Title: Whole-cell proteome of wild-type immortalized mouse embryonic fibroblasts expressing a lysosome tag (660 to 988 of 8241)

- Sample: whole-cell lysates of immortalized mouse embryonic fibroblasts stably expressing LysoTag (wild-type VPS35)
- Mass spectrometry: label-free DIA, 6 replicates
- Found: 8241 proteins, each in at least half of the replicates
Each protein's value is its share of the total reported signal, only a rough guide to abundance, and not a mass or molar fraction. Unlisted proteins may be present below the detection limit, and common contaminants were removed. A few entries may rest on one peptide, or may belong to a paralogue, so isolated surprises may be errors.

- Lcp1/Pls3: 0.026%
- Hadhb: 0.026%
- Akr1a1: 0.026%
- Ftl1: 0.026%
- Erp29: 0.026%
- Uap1l1: 0.026%
- Pdhb: 0.026%
- Aimp1: 0.026%
- Lman2: 0.026%
- Rbm39: 0.026%
- Gars1: 0.026%
- Rnf20: 0.026%
- Rsu1: 0.026%
- Uqcrc2: 0.026%
- Aifm1: 0.026%
- Ruvbl1: 0.026%
- Pck2: 0.026%
- Cnbp: 0.026%
- Ubqln2: 0.026%
- Basp1: 0.026%
- Nup93: 0.026%
- Psmb2: 0.025%
- Dnajc3: 0.025%
- Gna11/Gnaq/Gna14: 0.025%
- Irgm1: 0.025%
- Fh: 0.025%
- Atp5me: 0.025%
- Map4: 0.025%
- Iqgap2/Iqgap1: 0.025%
- Acadl: 0.025%
- Atp5mg: 0.025%
- Plpp3: 0.025%
- Eprs1: 0.025%
- Fubp1: 0.025%
- Grn: 0.025%
- Rad23b: 0.025%
- Ahcyl2/Ahcyl1: 0.025%
- Bst2: 0.025%
- Nfic/Nfix/Nfib/…: 0.025%
- Ube2i: 0.025%
- Copb1: 0.025%
- Dld: 0.025%
- Psmd11: 0.025%
- Lrrfip1: 0.025%
- Lpp: 0.024%
- Itga5: 0.024%
- Pls3: 0.024%
- Rbm8a: 0.024%
- Dazap1: 0.024%
- Scp2: 0.024%
- Psmd13: 0.024%
- Mtdh: 0.024%
- Psmc6: 0.024%
- Sparc: 0.024%
- Ap2a1/Ap2a2: 0.024%
- Lrp1: 0.024%
- Capza2: 0.024%
- Rras/Rras2: 0.024%
- Psmc4: 0.024%
- Psmd12: 0.024%
- Sgpl1: 0.024%
- Cdc37: 0.024%
- Psmd14: 0.024%
- Mat2a: 0.024%
- Eif3i: 0.024%
- Hk1: 0.024%
- Sucla2: 0.024%
- Smarca5: 0.024%
- Vps35: 0.024%
- Cyct/Cycs: 0.024%
- Prdx6: 0.024%
- Pdha1: 0.023%
- Anxa7: 0.023%
- Rab3d/Rab8a/Rab8b/…: 0.023%
- Ddb1: 0.023%
- Psmd2: 0.023%
- Psmd3: 0.023%
- Mapre1: 0.023%
- Lima1: 0.023%
- Pycr2: 0.023%
- Mesd: 0.023%
- Hspa4l/Hspa4/Hsph1: 0.023%
- Hk2/Hk1/Hkdc1: 0.023%
- Bzw1: 0.023%
- Gnai3: 0.023%
- Rtcb: 0.023%
- Sec23a: 0.023%
- Tnks1bp1: 0.023%
- Acly: 0.023%
- Akr1b1: 0.023%
- Tfrc: 0.023%
- Pdcd6ip: 0.023%
- Col5a1/Col11a1/Col11a2: 0.023%
- Cnn1: 0.023%
- Ehd3/Ehd1: 0.022%
- Eif1a/Eif1ax: 0.022%
- Rangap1: 0.022%
- Immt: 0.022%
- Ctnnd1: 0.022%
- Slc25a11: 0.022%
- P4ha2: 0.022%
- Ipo7: 0.022%
- Lims1: 0.022%
- H1-0: 0.022%
- Ipo5: 0.022%
- Eif5: 0.022%
- Gaa: 0.022%
- Spcs2: 0.022%
- Ppa1: 0.022%
- Fam162a: 0.022%
- Uqcrc1: 0.022%
- Aprt: 0.022%
- Fkbp11: 0.022%
- Dynll1/Dynll2: 0.022%
- Arl8b: 0.022%
- H2-K1: 0.022%
- Mapk1/Mapk3: 0.022%
- Mtap: 0.022%
- Apex1: 0.022%
- Lbr: 0.022%
- Psmd1: 0.022%
- Copg1: 0.022%
- Glg1: 0.022%
- Rab10/Rab13: 0.022%
- Rps27l: 0.022%
- Eif3d: 0.021%
- Psmd4: 0.021%
- Prep: 0.021%
- Copb2: 0.021%
- Gns: 0.021%
- Nolc1: 0.021%
- Gpi: 0.021%
- Dctn2: 0.021%
- Chd4: 0.021%
- Eif3l: 0.021%
- Ppp2cb/Ppp2ca: 0.021%
- Upf1: 0.021%
- Eif3h: 0.021%
- Dars1: 0.021%
- Ergic1: 0.021%
- Rnps1: 0.021%
- Sf3a1: 0.021%
- Scpep1: 0.021%
- Crtap: 0.021%
- Cbx5: 0.021%
- Tubb2a/Tubb6/Tubb2b: 0.021%
- Fkbp3: 0.021%
- Usp14: 0.021%
- Slc7a5: 0.021%
- Kif5b: 0.021%
- Ugp2: 0.021%
- Gmps: 0.021%
- Pfkl: 0.021%
- Eppk1/Plec: 0.021%
- Psmd6: 0.021%
- Matr3: 0.021%
- Psmd8: 0.021%
- Supt16h: 0.021%
- Ap2a2: 0.02%
- Ndufs3: 0.02%
- Pttg1ip: 0.02%
- Eif4e: 0.02%
- Sri: 0.02%
- Ruvbl2: 0.02%
- Eif3f: 0.02%
- Ssrp1: 0.02%
- Coro1b: 0.02%
- Ctsz: 0.02%
- Sae1: 0.02%
- Cst3: 0.02%
- Smurf1: 0.02%
- Coro1c: 0.02%
- Csde1: 0.02%
- Aacs: 0.02%
- Kpna4/Kpna3: 0.02%
- Hmgn3: 0.02%
- Tpp1: 0.02%
- Cacybp: 0.02%
- Cavin2: 0.02%
- Tra2b: 0.02%
- Rplp2: 0.02%
- Chmp4b: 0.02%
- Igf2bp2/Igf2bp3: 0.02%
- Rdx: 0.02%
- Nsfl1c: 0.02%
- Ilk: 0.02%
- Mthfd1l: 0.02%
- Rnf213: 0.02%
- Hsd17b4: 0.02%
- Manf: 0.02%
- Dock5: 0.02%
- Ndufs1: 0.019%
- Sumo1: 0.019%
- Asah1: 0.019%
- Emd: 0.019%
- Rpl22l1: 0.019%
- Lrpap1: 0.019%
- Cstb: 0.019%
- Mydgf: 0.019%
- Ap2s1: 0.019%
- Thrap3: 0.019%
- Stat1: 0.019%
- Psmb3: 0.019%
- Tmod3: 0.019%
- M6pr: 0.019%
- Ndufa13: 0.019%
- Trap1: 0.019%
- Edf1: 0.019%
- Hnrnpul2: 0.019%
- Ddx6: 0.019%
- Snrpg: 0.019%
- Slc25a12/Slc25a13: 0.019%
- Man2a1: 0.019%
- Cdipt: 0.019%
- Eci1: 0.019%
- Ptms: 0.019%
- Pafah1b1: 0.019%
- Tmx3: 0.019%
- Spcs3: 0.019%
- Acot9: 0.019%
- Etf1: 0.019%
- Sypl1: 0.019%
- Abce1: 0.018%
- Maoa: 0.018%
- Col2a1/Col5a2: 0.018%
- Snx9: 0.018%
- Praf2: 0.018%
- Faf2: 0.018%
- Plod1: 0.018%
- Hspb1: 0.018%
- Tp53: 0.018%
- Sars1: 0.018%
- Cmpk1: 0.018%
- Cspg4: 0.018%
- Gls: 0.018%
- Tars1: 0.018%
- Ndufc2: 0.018%
- Acaa1a: 0.018%
- Prdx3: 0.018%
- Sec23ip: 0.018%
- Lta4h: 0.018%
- Csnk2b: 0.018%
- Zmpste24: 0.018%
- Kars1: 0.018%
- Naa30: 0.018%
- Rala/Ralb: 0.018%
- Top2a/Top2b: 0.018%
- Prpf8: 0.018%
- Cnpy4: 0.018%
- Luc7l2/Luc7l: 0.018%
- Epb41l2: 0.018%
- Snrnp200: 0.018%
- Sec13: 0.018%
- Lmnb2: 0.018%
- Top1: 0.018%
- Pgrmc1: 0.018%
- Galk1: 0.018%
- Psme1: 0.018%
- Sugt1: 0.017%
- Dnajb11: 0.017%
- Hp1bp3: 0.017%
- Nop2: 0.017%
- Sod2: 0.017%
- Pcyox1: 0.017%
- Ehd1: 0.017%
- Cd81: 0.017%
- Niban2: 0.017%
- Xpo1: 0.017%
- Ilf2: 0.017%
- Psmd9: 0.017%
- Rab35: 0.017%
- Arpc5l: 0.017%
- Idh3g: 0.017%
- C1qbp: 0.017%
- Akr1e2: 0.017%
- Cyb5b: 0.017%
- Tia1/Tial1: 0.017%
- Tmed5: 0.017%
- Csrp2: 0.017%
- Ndufa7: 0.017%
- Ogdh: 0.017%
- Serpine1: 0.017%
- Dnm1/Dnm2: 0.017%
- Actr3b/Actr3: 0.017%
- Pabpn1: 0.017%
- Sf1: 0.017%
- Acot7: 0.017%
- Fkbp4: 0.017%
- Uqcrq: 0.017%
- Prkaca/Prkacb: 0.017%
- Btf3l4: 0.017%
- Dhx8/Dhx15: 0.017%
- Rcc2: 0.017%
- Strap: 0.017%
- Hexb: 0.017%
- Ndufb10: 0.017%
- Myl9: 0.017%
- Cpne1: 0.016%
- Fen1: 0.016%
- Rab21: 0.016%
- Psmd7: 0.016%
- Tars3/Tars1: 0.016%
- Gcn1: 0.016%
- Fhl2: 0.016%
- Lsm6: 0.016%
- Snx3: 0.016%
- Ndufa8: 0.016%
- Psme2: 0.016%
- Nedd4l: 0.016%
- Tmed2: 0.016%
- Vapb/Vapa: 0.016%
- Ide: 0.016%
- Celf1: 0.016%
- Cyfip2/Cyfip1: 0.016%
- Anxa4: 0.016%
- Samm50: 0.016%
- Cd63: 0.016%
- Smarca1/Smarca5: 0.016%
- Vkorc1: 0.016%
- Ola1: 0.016%
- Gm2a: 0.016%
- Dek: 0.016%
- G6pdx: 0.016%
- Adrm1: 0.016%
- Cul2: 0.016%
- Tmx1: 0.016%
- Acp1: 0.016%
- Esyt2: 0.016%
- Ufd1: 0.016%